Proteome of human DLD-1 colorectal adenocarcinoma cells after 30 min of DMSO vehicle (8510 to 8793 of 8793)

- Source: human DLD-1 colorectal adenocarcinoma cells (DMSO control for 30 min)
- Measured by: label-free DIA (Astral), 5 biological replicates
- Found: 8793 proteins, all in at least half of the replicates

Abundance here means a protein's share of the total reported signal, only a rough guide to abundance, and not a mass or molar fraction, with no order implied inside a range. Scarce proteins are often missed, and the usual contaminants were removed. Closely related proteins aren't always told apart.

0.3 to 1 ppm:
ATP-binding cassette sub-family C member 10 (ABCC10); Rho GTPase-activating protein 39 (ARHGAP39); Rho guanine nucleotide exchange factor 3 (ARHGEF3); AT-rich interactive domain-containing protein 3A (ARID3A); Ankyrin repeat and SOCS box protein 3 (ASB3); Polyamine-transporting ATPase 13A2 (ATP13A2); RNA 5'-monophosphate methyltransferase (BCDIN3D); Bone morphogenetic protein 1 (BMP1); Uncharacterized protein C1orf21 (C1orf21); Uncharacterized protein C9orf152 (C9orf152); Coiled-coil domain-containing protein 71 (CCDC71); CRACD-like protein (CRACDL); Divergent protein kinase domain 2A (DIPK2A); Dihydropyrimidinase (DPYS); Very long chain fatty acid elongase 6 (ELOVL6); F-box/LRR-repeat protein 4 (FBXL4).
GDP-fucose protein O-fucosyltransferase 3 (FUT10); GAS2-like protein 3 (GAS2L3); G patch domain and ankyrin repeat-containing protein 1 (GPANK1); Glutathione S-transferase omega-2 (GSTO2); Histone H4 transcription factor (HINFP); Homeodomain-interacting protein kinase 1 (HIPK1); Centriolar and ciliogenesis-associated protein HYLS1 (HYLS1); Histone acetyltransferase KAT6B (KAT6B); ER lumen protein-retaining receptor 2 (KDELR2); Kelch-like protein 24 (KLHL24); Laminin subunit alpha-4 (LAMA4); Protein LIAT1 (LIAT1); LYR motif-containing protein 1 (LYRM1); Multiple C2 and transmembrane domain-containing protein 2 (MCTP2); Molybdenum cofactor biosynthesis protein 1 (MOCS1); MRN complex-interacting protein (MRNIP).
Peptide chain release factor 1, mitochondrial (MTRF1); Proprotein convertase subtilisin/kexin type 6 (PCSK6); Serine/threonine-protein kinase PLK4 (PLK4); Prickle-like protein 1 (PRICKLE1); Pre-mRNA-processing factor 40 homolog B (PRPF40B); DNA repair protein RAD51 homolog 4 (RAD51D); Ran-binding protein 17 (RANBP17); DNA-binding protein RFX2 (RFX2); Regulator of G-protein signaling 12 (RGS12); Radical S-adenosyl methionine domain-containing protein 1, mitochondrial (RSAD1); Sodium channel and clathrin linker 1 (SCLT1); Succinate dehydrogenase assembly factor 1, mitochondrial (SDHAF1); SUMO-interacting motif-containing protein 1 (SIMC1); Kidney mitochondrial carrier protein 1 (SLC25A30); Nuclear body protein SP140-like protein (SP140L); StAR-related lipid transfer protein 13 (STARD13).
Rho GTPase-activating protein SYDE2 (SYDE2); Transmembrane protein 184A (TMEM184A); tRNA (uracil-5-)-methyltransferase homolog B (TRMT2B); RING finger protein 37 (UBOX5); Ubiquitin carboxyl-terminal hydrolase 12 (USP12); von Willebrand factor A domain-containing protein 1 (VWA1); Zinc finger and BTB domain-containing protein 17 (ZBTB17); Zinc finger and BTB domain-containing protein 43 (ZBTB43); Zinc finger CCCH domain-containing protein 3 (ZC3H3); Zinc finger protein 142 (ZNF142); Zinc finger protein 189 (ZNF189); Zinc finger protein 468 (ZNF468); Zinc finger protein 566 (ZNF566); Zinc finger protein 688 (ZNF688); Zinc finger protein 710 (ZNF710).

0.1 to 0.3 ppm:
ATP-binding cassette sub-family C member 3 (ABCC3); Protein ABHD18 (ABHD18); Phospholipase ABHD3 (ABHD3); Uncharacterized aarF domain-containing protein kinase 5 (ADCK5); Adhesion G protein-coupled receptor L1 (ADGRL1); Adiponectin receptor protein 2 (ADIPOR2); Microtubule organization protein AKNA (AKNA); Fructose-bisphosphate aldolase B (ALDOB); Ankyrin repeat domain-containing protein 22 (ANKRD22); Rho GTPase-activating protein 42 (ARHGAP42); Arrestin domain-containing protein 3 (ARRDC3); Single-strand DNA endonuclease ASTE1 (ASTE1); Activating transcription factor 7-interacting protein 2 (ATF7IP2); Bcl-2-like protein 11 (BCL2L11); Bridge-like lipid transfer protein family member 1 (BLTP1).
Membrane protein BRI3 (BRI3); Break repair meiotic recombinase recruitment factor 1 (BRME1); Uncharacterized protein C11orf24 (C11orf24); Uncharacterized protein C2orf15 (C2orf15); Uncharacterized protein C2orf42 (C2orf42); Voltage-dependent calcium channel beta subunit-associated regulatory protein (CBARP); Protein chibby homolog 1 (CBY1); Cyclin-Q (CCNQ); Cadherin-13 (CDH13); Centromere protein W (CENPW); Centrosomal protein of 104 kDa (CEP104); Centlein (CNTLN); Carboxypeptidase Q (CPQ); Cyclic AMP-responsive element-binding protein 3-like protein 4 (CREB3L4); D-ribitol-5-phosphate cytidylyltransferase (CRPPA).
Diacylglycerol kinase delta (DGKD); Divergent protein kinase domain 1A (DIPK1A); Dual specificity protein phosphatase 16 (DUSP16); Transcription factor E2F1 (E2F1); Ewing's tumor-associated antigen 1 (ETAA1); Protein C-ets-2 (ETS2); Histone-lysine N-methyltransferase EZH1 (EZH1); Proteinase-activated receptor 2 (F2RL1); Protein FAM200C (FAM200C); FERM domain-containing protein 4B (FRMD4B); Glucose-fructose oxidoreductase domain-containing protein 2 (GFOD2); Glucocorticoid-induced transcript 1 protein (GLCCI1); Growth hormone-regulated TBC protein 1 (GRTP1); HUWE1-associated protein modifying stress responses 1 (HAPSTR1); Homeobox protein Hox-A10 (HOXA10).
Interferon alpha/beta receptor 1 (IFNAR1); IQ domain-containing protein E (IQCE); Protein jagged-2 (JAG2); Katanin-interacting protein (KATNIP); Uncharacterized protein KIAA1958 (KIAA1958); Kinesin-like protein KIF24 (KIF24); Kit ligand (KITLG); Krueppel-like factor 4 (KLF4); Kelch-like protein 25 (KLHL25); Histone-lysine N-methyltransferase KMT5B (KMT5B); Kinase suppressor of Ras 1 (KSR1); Endothelial lipase (LIPG); Octanoyl-[acyl-carrier-protein]:protein N-octanoyltransferase LIPT2, mitochondrial (LIPT2); E3 ubiquitin-protein ligase LNX (LNX1); Leucine-rich repeat-containing protein 45 (LRRC45).
U7 snRNA-associated Sm-like protein LSm10 (LSM10); Membrane-bound glycerophospholipid O-acyltransferase 1 (MBOAT1); MBT domain-containing protein 1 (MBTD1); DNA helicase MCM9 (MCM9); MyoD family inhibitor domain-containing protein (MDFIC); E3 ubiquitin-protein ligase Mdm2 (MDM2); Probable methyltransferase-like protein 25 (METTL25); Major facilitator superfamily domain-containing protein 9 (MFSD9); Migration and invasion-inhibitory protein (MIIP); Myb/SANT-like DNA-binding domain-containing protein 4 (MSANTD4); Bifunctional methylenetetrahydrofolate dehydrogenase/cyclohydrolase 2, mitochondrial (MTHFD2L); N-alpha-acetyltransferase 60 (NAA60); Alpha/beta-tubulin-N-acetyltransferase 9 (NAT9); Endonuclease 8-like 3 (NEIL3); Sialidase-3 (NEU3).
Ephexin-1 (NGEF); Nephrocystin-4 (NPHP4); Pre-B-cell leukemia transcription factor 1 (PBX1); cGMP-inhibited 3',5'-cyclic phosphodiesterase 3B (PDE3B); Period circadian protein homolog 2 (PER2); GPI alpha-1,4-mannosyltransferase I, catalytic subunit (PIGM); 85/88 kDa calcium-independent phospholipase A2 (PLA2G6); PI-PLC X domain-containing protein 1 (PLCXD1); Phospholipid scramblase 1 (PLSCR1); Plexin domain-containing protein 2 (PLXDC2); Liprin-alpha-3 (PPFIA3); Protein phosphatase 1 regulatory subunit 26 (PPP1R26); Proline and serine-rich protein 3 (PROSER3); Proline-rich protein 14 (PRR14); Brain-specific serine protease 4 (PRSS22).
Glutaminyl-peptide cyclotransferase (QPCT); Retinoic acid receptor gamma (RARG); Ras association domain-containing protein 8 (RASSF8); Retinoid-binding protein 7 (RBP7); Tumor necrosis factor receptor superfamily member 19L (RELT); Rhophilin-1 (RHPN1); Guanine nucleotide exchange factor subunit RIC1 (RIC1); E3 ubiquitin-protein ligase RNFT2 (RNFT2); Rhotekin-2 (RTKN2); Schwannomin-interacting protein 1 (SCHIP1/IQCJ-SCHIP1); Semaphorin-4F (SEMA4F); E3 ubiquitin-protein ligase SHPRH (SHPRH); Mitoferrin-2 (SLC25A28); Mitochondrial glycine transporter (SLC25A38); Solute carrier family 41 member 2 (SLC41A2).
Structure-specific endonuclease subunit SLX4 (SLX4); Small integral membrane protein 29 (SMIM29); snRNA-activating protein complex subunit 4 (SNAPC4); Sorting nexin-10 (SNX10); Transcription factor SOX-12 (SOX12); Sprouty-related, EVH1 domain-containing protein 1 (SPRED1); SREBP regulating gene protein (SPRING1); Protein sprouty homolog 1 (SPRY1); CMP-N-acetylneuraminate-beta-galactosamide-alpha-2,3-sialyltransferase 4 (ST3GAL4); STEAP1 protein (STEAP1); Transcription initiation factor TFIID subunit 11 (TAF11); TBC1 domain family member 8 (TBC1D8); Transcription factor Dp-2 (TFDP2); Transmembrane protein 221 (TMEM221); Transmembrane protein 94 (TMEM94).
E3 ubiquitin-protein ligase TRIM58 (TRIM58); Probable tRNA (uracil-O(2)-)-methyltransferase (TRMT44); TSC22 domain family protein 3 (TSC22D3); t-SNARE domain-containing protein 1 (TSNARE1); Tetraspanin-10 (TSPAN10); Tetraspanin-5 (TSPAN5); Testis-specific Y-encoded-like protein 4 (TSPYL4); Tubulin polyglutamylase TTLL5 (TTLL5); Ubiquitin carboxyl-terminal hydrolase 45 (USP45); von Willebrand factor A domain-containing protein 5A (VWA5A); WASP homolog-associated protein with actin, membranes and microtubules (WHAMM); WW domain-containing transcription regulator protein 1 (WWTR1); Zinc finger and BTB domain-containing protein 3 (ZBTB3); Zinc finger and BTB domain-containing protein 41 (ZBTB41); Zinc finger and BTB domain-containing protein 5 (ZBTB5).
Probable ribonuclease ZC3H12C (ZC3H12C); Zinc finger protein ZFPM1 (ZFPM1); Zinc finger protein with KRAB and SCAN domains 3 (ZKSCAN3); Zinc finger matrin-type protein 5 (ZMAT5); Zinc finger protein 20 (ZNF20); Zinc finger protein 202 (ZNF202); Zinc finger protein 212 (ZNF212); Zinc finger protein 219 (ZNF219); Zinc finger protein 276 (ZNF276); Zinc finger protein 32 (ZNF32); Zinc finger protein 335 (ZNF335); Zinc finger protein 33A (ZNF33A); Zinc finger protein 354A (ZNF354A); Zinc finger protein 358 (ZNF358); Zinc finger protein 391 (ZNF391).
Zinc finger protein 436 (ZNF436); Zinc finger protein 444 (ZNF444); Zinc finger protein 518A (ZNF518A); Zinc finger protein 611 (ZNF611); Zinc finger protein 623 (ZNF623); Zinc finger protein 653 (ZNF653); Zinc finger protein 654 (ZNF654); Zinc finger protein 692 (ZNF692); Zinc finger protein 761 (ZNF761); Zinc finger X-linked protein ZXDA (ZXDA/ZXDB).

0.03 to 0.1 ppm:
Adenylate cyclase type 6 (ADCY6); Anoctamin-8 (ANO8); Ankyrin repeat and SOCS box protein 13 (ASB13); Mitochondrial inner membrane protease ATP23 homolog (ATP23); Copper-transporting ATPase 2 (ATP7B); Uncharacterized protein C14orf93 (C14orf93); C-type lectin domain family 11 member A (CLEC11A); Complexin-1 (CPLX1); Death-associated protein kinase 1 (DAPK1); Serine/threonine-protein kinase DCLK2 (DCLK2).
DEP domain-containing protein 1B (DEPDC1B); Dystrophia myotonica WD repeat-containing protein (DMWD); Fibulin-7 (FBLN7); Gap junction beta-3 protein (GJB3); HMG box-containing protein 1 (HBP1); Protein HIDE1 (HIDE1); HMG domain-containing protein 3 (HMGXB3); INO80 complex subunit D (INO80D); Centrosomal protein kizuna (KIZ); Krueppel-like factor 3 (KLF3).
Leucine-rich repeats and immunoglobulin-like domains protein 3 (LRIG3); Melanoma-associated antigen F1 (MAGEF1); Methyl-CpG-binding domain protein 6 (MBD6); Molybdate-anion transporter (MFSD5); Mesoderm induction early response protein 2 (MIER2); Maestro heat-like repeat-containing protein family member 6 (MROH6); Metal regulatory transcription factor 1 (MTF1); Partitioning defective 6 homolog alpha (PARD6A); Pleckstrin homology-like domain family A member 3 (PHLDA3); Phosphatidylinositol 4-phosphate 5-kinase type-1 beta (PIP5K1B).
Membrane-associated phosphatidylinositol transfer protein 3 (PITPNM3); Pleckstrin homology domain-containing family G member 5 (PLEKHG5); Peroxisome proliferator-activated receptor gamma coactivator-related protein 1 (PPRC1); Rab11 family-interacting protein 3 (RAB11FIP3); Sestrin-1 (SESN1); Protein SFI1 homolog (SFI1); SLAIN motif-containing protein 1 (SLAIN1); Mitochondrial glutathione transporter SLC25A39 (SLC25A39); Mitochondrial coenzyme A transporter SLC25A42 (SLC25A42); Ankyrin repeat domain-containing protein SOWAHB (SOWAHB).
Storkhead-box protein 1 (STOX1); Protein broad-minded (TBC1D32); Testis-expressed protein 9 (TEX9); Transmembrane protein 183A (TMEM183A); Alpha-tocopherol transfer protein (TTPA); Ubiquitin carboxyl-terminal hydrolase 31 (USP31); X-box-binding protein 1 (XBP1); Zinc finger BED domain-containing protein 4 (ZBED4); Palmitoyltransferase ZDHHC12 (ZDHHC12); Zinc finger protein 397 (ZNF397).

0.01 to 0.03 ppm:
Cadherin-6 (CDH6); CREB/ATF bZIP transcription factor (CREBZF); Protein FAM200A (FAM200A); Beta-1,3-galactosyl-O-glycosyl-glycoprotein beta-1,6-N-acetylglucosaminyltransferase (GCNT1); Partner and localizer of BRCA2 (PALB2); Tropomodulin-1 (TMOD1); Zinc finger protein ZFAT (ZFAT); Zinc finger protein 839 (ZNF839).

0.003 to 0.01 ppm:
E3 ubiquitin-protein ligase DZIP3 (DZIP3); RANBP2-like and GRIP domain-containing protein 8 (RGPD8); Zinc finger and SCAN domain-containing protein 20 (ZSCAN20).